Lipo1 Lipase, Rattus norvegicus [D3ZUQ1]

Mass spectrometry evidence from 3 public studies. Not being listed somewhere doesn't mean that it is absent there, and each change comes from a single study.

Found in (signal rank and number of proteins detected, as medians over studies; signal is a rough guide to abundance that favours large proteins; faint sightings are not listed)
• saliva [rank 27 of 360 (1 study)]
• urine [rank 1200 of 1900 (1 study)]

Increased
• 3 h after oleic acid vs before treatment — lung tissue of rats — 3.2× (n=3)